# Pyrococcus furiosus proteome after 3 h of severe heat shock versus unstressed cells

Pyrococcus furiosus is an anaerobic archaeon that grows optimally near 100 °C. Here cells were held under severe heat shock for 3 hours and compared with cells at normal growth temperature. Key archaeal heat responses include small heat shock proteins, the CDC48 unfoldase and synthesis of compatible solutes such as di-myo-inositol phosphate.

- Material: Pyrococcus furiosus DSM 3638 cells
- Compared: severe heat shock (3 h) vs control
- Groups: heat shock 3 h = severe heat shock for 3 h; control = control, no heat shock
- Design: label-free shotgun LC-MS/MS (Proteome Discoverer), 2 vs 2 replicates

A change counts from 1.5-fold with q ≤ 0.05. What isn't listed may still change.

Of 835 proteins tested, 85 were higher and 83 lower in “heat shock 3 h” than in “control”.

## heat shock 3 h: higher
- PF0624 (hypothetical protein PF0624) [AAL80748.1] — 10-fold, 2/2 agree
- PF1883 (small heat shock protein) [AAL82007.1] — 8.2-fold, 2/2 agree
- PF1957 (agmatinase) [AAL82081.1] — 5.7-fold, 2/2 agree
- PF1943 (hypothetical protein PF1943) [AAL82067.1] — 5.4-fold, 2/2 agree
- PF0851 (iron-dependent repressor) [AAL80975.1] — 5.1-fold, 2/2 agree
- PF0126 (DNA repair protein Rad25) [AAL80250.1] — 5-fold, 2/2 agree
- PF0070 (hypothetical protein PF0070) [AAL80194.1] — 4.9-fold, 2/2 agree
- eIF1A (Translation initiation factor 1A) [Q8U0K5] — 4.9-fold, 2/2 agree
- PF1616 (myo-inositol-1-phosphate synthase) [AAL81740.1] — 4.8-fold, 2/2 agree
- PF1482 (hypothetical protein PF1482) [AAL81606.1] — 3.7-fold, 2/2 agree
- PF1882 (Cell division control protein 48, AAA family) [AAL82006.1] — 3.6-fold, 2/2 agree
- PF1286 (hypothetical protein PF1286) [AAL81410.1] — 3.1-fold, 2/2 agree
- PF1381 (UPF0179 protein PF1381) [Q8U148] — 2.9-fold, 2/2 agree
- nadB (L-aspartate oxidase) [Q8TZL4] — 2.8-fold, 2/2 agree
- PF1265 (Putative nucleolar protein II (Nol1-nop2-sun family)) [AAL81389.1] — 2.8-fold, 2/2 agree
- PF0512 (hypothetical protein PF0512) [AAL80636.1] — 2.7-fold, 2/2 agree
- srp19 (Signal recognition particle 19 kDa protein) [Q8TZT9] — 2.7-fold, 2/2 agree
- PF1828 (hypothetical protein PF1828) [AAL81952.1] — 2.7-fold, 2/2 agree
- PF1145 (Iron-sulfur cluster carrier protein) [Q8U1R0] — 2.6-fold, 2/2 agree
- PF1042 (hypothetical protein PF1042) [AAL81166.1] — 2.6-fold, 2/2 agree
- PF1243 (hypothetical protein PF1243) [AAL81367.1] — 2.6-fold, 2/2 agree
- PF0060 (NOP5/NOP56 related protein) [AAL80184.1] — 2.6-fold, 2/2 agree
- PF1855 (Putative transcription-associated protein TFIIS) [AAL81979.1] — 2.6-fold, 2/2 agree
- PF2046 (hypothetical protein PF2046) [AAL82170.1] — 2.5-fold, 2/2 agree
- PF1611 (cell division inhibitor MinD) [AAL81735.1] — 2.4-fold, 2/2 agree
- PF1287 (Putative ABC transporter (ATP-binding protein)) [AAL81411.1] — 2.4-fold, 2/2 agree
- pdxT (Pyridoxal 5'-phosphate synthase subunit PdxT) [Q8TH23] — 2.3-fold, 2/2 agree
- PF1932 (hypothetical protein PF1932) [AAL82056.1] — 2.3-fold, 2/2 agree
- PF0963 (Cell division control protein 48, AAA family) [AAL81087.1] — 2.2-fold, 2/2 agree
- eif2a (Translation initiation factor 2 subunit alpha) [Q8U1R5] — 2.2-fold, 2/2 agree
- PF1447 (NADH dehydrogenase subunit) [AAL81571.1] — 2.2-fold, 2/2 agree
- PF0569 (hypothetical protein PF0569) [AAL80693.1] — 2.2-fold, 2/2 agree
- PF0341 (hypothetical protein PF0341) [AAL80465.1] — 2.1-fold, 2/2 agree
- PF1285 (hypothetical protein PF1285) [AAL81409.1] — 2.1-fold, 2/2 agree
- rfcL (Replication factor C large subunit) [Q9UWR2] — 2.1-fold, 2/2 agree
- PF0152 (hypothetical protein PF0152) [AAL80276.1] — 2.1-fold, 2/2 agree
- cobB (NAD-dependent protein deacylase) [Q8U1Q1] — 2-fold, 2/2 agree
- PF1278 (Dihydroneopterin monophosphate aldolase) [E7FHF1] — 2-fold, 2/2 agree
- pdxS (Pyridoxal 5'-phosphate synthase subunit PdxS) [Q8U0Q6] — 2-fold, 2/2 agree
- PF0501 (Nucleoside-triphosphatase THEP1) [Q8TH18] — 2-fold, 2/2 agree
- PF1974 (thermosome, single subunit) [AAL82098.1] — 2-fold, 2/2 agree
- cca (CCA-adding enzyme) [Q8TH22] — 2-fold, 2/2 agree
- PF0903 (hypothetical protein PF0903) [AAL81027.1] — 1.9-fold, 2/2 agree
- PF2053 (Uncharacterized HTH-type transcriptional regulator PF2053) [Q8TZE2] — 1.9-fold, 2/2 agree
- PF1041 (hypothetical protein PF1041) [AAL81165.1] — 1.9-fold, 2/2 agree
- PF0716 (3-hydroxyisobutyrate dehydrogenase) [AAL80840.1] — 1.9-fold, 2/2 agree
- PF1136 (hypothetical protein PF1136) [AAL81260.1] — 1.8-fold, 2/2 agree
- dnaG (DNA primase DnaG) [Q8U076] — 1.8-fold, 2/2 agree
- PF1847 (TBP-interacting protein TIP49) [AAL81971.1] — 1.8-fold, 2/2 agree
- PF1290 (hypothetical protein PF1290) [AAL81414.1] — 1.7-fold, 2/2 agree
- guaAB (GMP synthase [glutamine-hydrolyzing] subunit B) [Q8U0R8] — 1.7-fold, 2/2 agree
- pyrH (Uridylate kinase) [Q8U122] — 1.7-fold, 2/2 agree
- PF1201 (hypothetical protein PF1201) [AAL81325.1] — 1.7-fold, 2/2 agree
- PF1310 (hypothetical protein PF1310) [AAL81434.1] — 1.7-fold, 2/2 agree
- PF0693 (hypothetical protein PF0693) [AAL80817.1] — 1.7-fold, 2/2 agree
- PF1572 (hypothetical protein PF1572) [AAL81696.1] — 1.7-fold, 2/2 agree
- rfcS (Replication factor C small subunit) [Q8U4J3] — 1.7-fold, 2/2 agree
- PF0739 (transcriptional regulatory protein, asnC family) [AAL80863.1] — 1.7-fold, 2/2 agree
- PF1835 (Putative thiamin biosynthesis protein thiI) [AAL81959.1] — 1.6-fold, 2/2 agree
- PF0442 (beta-glucosidase) [AAG28457.1] — 1.6-fold, 2/2 agree
- PF0065 (hypothetical protein PF0065) [AAL80189.1] — 1.6-fold, 2/2 agree
- PF0722 (alkyl hydroperoxide reductase subunit C) [AAL80846.1] — 1.6-fold, 2/2 agree
- PF1550 (hypothetical protein PF1550) [AAL81674.1] — 1.6-fold, 2/2 agree
- cas3 (CRISPR-associated endonuclease Cas3-HD) [Q8U336] — 1.6-fold, 2/2 agree
- pls (Pyrolysin) [P72186] — 1.6-fold, 2/2 agree
- PF1919 (putative dehydrogenase) [AAL82043.1] — 1.6-fold, 2/2 agree
- mptA (GTP cyclohydrolase MptA) [Q8TZZ2] — 1.6-fold, 2/2 agree
- PF1638 (MEMO1 family protein PF1638) [Q8U0F2] — 1.6-fold, 2/2 agree
- PF1917 (putative dehydrogenase) [AAL82041.1] — 1.6-fold, 2/2 agree
- ppcA (Phosphoenolpyruvate carboxylase) [Q8TZL5] — 1.6-fold, 2/2 agree
- dps (DNA protection during starvation protein) [Q8U1L3] — 1.6-fold, 2/2 agree
- PF1831 (Archaeal histone A) [P61882] — 1.6-fold, 2/2 agree
- nac (Nascent polypeptide-associated complex protein) [Q8U0P1] — 1.6-fold, 2/2 agree
- PF0347 (hypothetical protein PF0347) [AAL80471.1] — 1.6-fold, 2/2 agree
- PF1386 (hypothetical protein PF1386) [AAL81510.1] — 1.6-fold, 2/2 agree
- samp2 (Small archaeal modifier protein 2) [Q8U1Z3] — 1.5-fold, 2/2 agree
- argS (Arginine--tRNA ligase) [Q8U149] — 1.5-fold, 2/2 agree
- ribL (FAD synthase) [Q8U1T9] — 1.5-fold, 2/2 agree
- PF1289 (molybdopterin biosynthesis protein MoeB) [AAL81413.1] — 1.5-fold, 2/2 agree
- PF0165 (Hydrolase related to 2-haloalkanoic acid dehalogenase) [AAL80289.1] — 1.5-fold, 2/2 agree
- nep1 (Ribosomal RNA small subunit methyltransferase Nep1) [Q8U1E6] — 1.5-fold, 2/2 agree
- PF0185 (partial alanyl-tRNA synthetase matches COOH terminus half) [AAL80309.1] — 1.5-fold, 2/2 agree
- PF1722 (Archaeal histone B) [O59627] — 1.5-fold, 2/2 agree
- ribK (Riboflavin kinase) [Q8U262] — 1.5-fold, 2/2 agree
- trm1 (tRNA (guanine(26)-N(2))-dimethyltransferase) [P81554] — 1.5-fold, 2/2 agree

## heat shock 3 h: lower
- thrB (Homoserine kinase) [Q8U1Z9] — 10-fold, 2/2 agree
- PF1229 (Glycosylase putative) [AAL81353.1] — 8.4-fold, 2/2 agree
- PF0191 (Oligopeptide transport system permease protein) [AAL80315.1] — 7.1-fold, 2/2 agree
- PF1605 (hypothetical protein PF1605) [AAL81729.1] — 6.4-fold, 2/2 agree
- PF1622 (n-type ATP pyrophosphatase superfamily) [AAL81746.1] — 6.2-fold, 2/2 agree
- PF0798 (Glycosyl transferase) [AAL80922.1] — 5.5-fold, 2/2 agree
- PF0247 (putative hth transcription regulator) [AAL80371.1] — 5.5-fold, 2/2 agree
- ftsZ2 (Cell division protein FtsZ 2) [Q8U3E3] — 5.1-fold, 2/2 agree
- PF2025 (hypothetical protein PF2025) [AAL82149.1] — 5-fold, 2/2 agree
- PF0794 (UDP-N-acetylglucosamine 2-epimerase) [AAL80918.1] — 3.9-fold, 2/2 agree
- PF1972 (hypothetical protein PF1972) [AAL82096.1] — 3.8-fold, 2/2 agree
- PF0704 (hypothetical protein PF0704) [AAL80828.1] — 3.6-fold, 2/2 agree
- PF0638 (hypothetical protein PF0638) [AAL80762.1] — 3.6-fold, 2/2 agree
- rpo6 (DNA-directed RNA polymerase subunit Rpo6) [Q8U0E8] — 3.5-fold, 2/2 agree
- PF0096 (hypothetical protein PF0096) [AAL80220.1] — 3.4-fold, 2/2 agree
- PF0727 (hypothetical protein PF0727) [AAL80851.1] — 3.4-fold, 2/2 agree
- PF1682 (Ribosomal protein S6 modification protein) [AAL81806.1] — 3.3-fold, 2/2 agree
- PF0125 (hypothetical protein PF0125) [AAL80249.1] — 3.1-fold, 2/2 agree
- PF0367 (hypothetical protein PF0367) [AAL80491.1] — 3.1-fold, 2/2 agree
- PF1055 (threonine synthase (pyridoxal phosphate binding)) [AAL81179.1] — 3.1-fold, 2/2 agree
- PF0791 (hypothetical protein PF0791) [AAL80915.1] — 2.8-fold, 2/2 agree
- PF0209 (Ribosomal protein S6 modification protein) [AAL80333.1] — 2.8-fold, 2/2 agree
- PF1971 (Anaerobic ribonucleoside-triphosphate reductase) [AAL82095.1] — 2.7-fold, 2/2 agree
- smc (Chromosome partition protein Smc) [Q8TZY2] — 2.5-fold, 2/2 agree
- PF1022 (transcriptional regulatory protein, asnC family) [AAL81146.1] — 2.5-fold, 2/2 agree
- PF2003 (glycerophosphodiester phosphodiesterase) [AAL82127.1] — 2.4-fold, 2/2 agree
- PF1347 (hypothetical protein PF1347) [AAL81471.1] — 2.3-fold, 2/2 agree
- PF0144 (hypothetical protein PF0144) [AAL80268.1] — 2.3-fold, 2/2 agree
- PF1110 (hypothetical protein PF1110) [AAL81234.1] — 2.3-fold, 2/2 agree
- rrp42 (Exosome complex component Rrp42) [Q8U0M0] — 2.2-fold, 2/2 agree
- PF1554 (hypothetical protein PF1554) [AAL81678.1] — 2.2-fold, 2/2 agree
- lysK (Putative [LysW]-lysine/[LysW]-ornithine hydrolase) [Q8U0B3] — 2.1-fold, 2/2 agree
- PF0498 (hypothetical protein PF0498) [AAL80622.1] — 2.1-fold, 2/2 agree
- PF0077 (biotin ligase BirA homolog) [AAC25558.1] — 2.1-fold, 2/2 agree
- PF1394 (Phosphoglycerate dehydrogenase) [AAL81518.1] — 2.1-fold, 2/2 agree
- PF0190 (hypothetical protein PF0190) [AAL80314.1] — 2-fold, 2/2 agree
- PF0609 (hypothetical protein PF0609) [AAL80733.1] — 2-fold, 2/2 agree
- PF0553 (Arsenate reductase) [AAL80677.1] — 2-fold, 2/2 agree
- PF1056 (Aspartate-semialdehyde dehydrogenase) [AAL81180.1] — 2-fold, 2/2 agree
- PF1954 (hypothetical protein PF1954) [AAL82078.1] — 2-fold, 2/2 agree
- PF0418 (methanol dehydrogenase regulatory protein) [AAL80542.1] — 1.9-fold, 2/2 agree
- PF0725 (hypothetical protein PF0725) [AAL80849.1] — 1.9-fold, 2/2 agree
- rtc (RNA 3'-terminal phosphate cyclase) [Q8U0N7] — 1.9-fold, 2/2 agree
- PF1209 (oligopeptide ABC transporter (oligopeptide-binding protein)) [AAL81333.1] — 1.9-fold, 2/2 agree
- PF0633 (hypothetical protein PF0633) [AAL80757.1] — 1.9-fold, 2/2 agree
- PF1589 (hypothetical protein PF1589) [AAL81713.1] — 1.9-fold, 2/2 agree
- PF0261 (hypothetical protein PF0261) [AAL80385.1] — 1.9-fold, 2/2 agree
- PF0972 (Hydroxymethylglutaryl-CoA synthase) [Q51798] — 1.9-fold, 2/2 agree
- PF1249 (Putative ABC transporter (ATP-binding protein)) [AAL81373.1] — 1.8-fold, 2/2 agree
- PF0863 (hypothetical protein PF0863) [AAL80987.1] — 1.8-fold, 2/2 agree
- PF0483 (hypothetical protein PF0483) [AAL80607.1] — 1.8-fold, 2/2 agree
- PF1411 (Dipeptide transport ATP-binding protein) [AAL81535.1] — 1.8-fold, 2/2 agree
- PF1173 (hypothetical protein PF1173) [AAL81297.1] — 1.8-fold, 2/2 agree
- porB (Pyruvate synthase subunit PorB) [Q51805] — 1.8-fold, 2/2 agree
- speH (S-adenosylmethionine decarboxylase proenzyme) [Q8TZQ6] — 1.8-fold, 2/2 agree
- PF0383 (Uncharacterized protein PF0383) [Q8U3S2] — 1.7-fold, 2/2 agree
- PF0695 (hypothetical protein PF0695) [AAL80819.1] — 1.7-fold, 2/2 agree
- PF1297 (UPF0201 protein PF1297) [P58830] — 1.7-fold, 2/2 agree
- pgk2 (2-phosphoglycerate kinase) [Q8U4K7] — 1.7-fold, 2/2 agree
- PF0202 (isocitrate dehydrogenase) [AAL80326.1] — 1.7-fold, 2/2 agree
- PF0041 (Putative oxidative cyclase) [AAL80165.1] — 1.6-fold, 2/2 agree
- PF1604 (hypothetical protein PF1604) [AAL81728.1] — 1.6-fold, 2/2 agree
- PF1063 (hypothetical protein PF1063) [AAL81187.1] — 1.6-fold, 2/2 agree
- PF1913 (hypothetical protein PF1913) [AAL82037.1] — 1.6-fold, 2/2 agree
- PF1487 (Putative thiamin biosynthesis protein thiI) [AAL81611.1] — 1.6-fold, 2/2 agree
- PF1453 (hypothetical protein PF1453) [AAL81577.1] — 1.6-fold, 2/2 agree
- rbcL (Ribulose bisphosphate carboxylase) [Q8U1P9] — 1.6-fold, 2/2 agree
- PF0399 (Member of s1p family of ribosomal proteins) [AAL80523.1] — 1.6-fold, 2/2 agree
- PF1570 (hypothetical protein PF1570) [AAL81694.1] — 1.6-fold, 2/2 agree
- glmS (Glutamine--fructose-6-phosphate aminotransferase [isomerizing]) [Q8U4D1] — 1.6-fold, 2/2 agree
- PF0577 (ATP-binding transport protein) [AAL80701.1] — 1.6-fold, 2/2 agree
- PF0517 (methanol dehydrogenase regulatory protein) [AAL80641.1] — 1.6-fold, 2/2 agree
- PF0548 (hydrogenase expression/formation protein) [AAL80672.1] — 1.6-fold, 2/2 agree
- cmr1-2 (CRISPR system Cmr subunit Cmr1-2) [Q8U3V3] — 1.6-fold, 2/2 agree
- malE (Maltotriose-binding protein) [P58300] — 1.5-fold, 2/2 agree
- PF1364 (hypothetical protein PF1364) [AAL81488.1] — 1.5-fold, 2/2 agree
- PF1590 (Mutt putative) [AAL81714.1] — 1.5-fold, 2/2 agree
- PF1483 (hypothetical protein PF1483) [AAL81607.1] — 1.5-fold, 2/2 agree
- PF1419 (Phosphoglycolate phosphatase) [Q8U111] — 1.5-fold, 2/2 agree
- PF0670 (RNase L inhibitor) [AAL80794.1] — 1.5-fold, 2/2 agree
- PF0874 (Membrane dipeptidase) [AAL80998.1] — 1.5-fold, 2/2 agree
- thiM (Hydroxyethylthiazole kinase) [Q8U191] — 1.5-fold, 2/2 agree
- PF0601 (hypothetical protein PF0601) [AAL80725.1] — 1.5-fold, 2/2 agree

The small heat shock protein PF1883 rises 8.2-fold, and both CDC48-family AAA ATPases and myo-inositol-1-phosphate synthase are also up. Both subunits of pyridoxal 5'-phosphate synthase, PdxS and PdxT, increase together. Threonine biosynthesis enzymes homoserine kinase and threonine synthase decrease, as does cell division protein FtsZ2.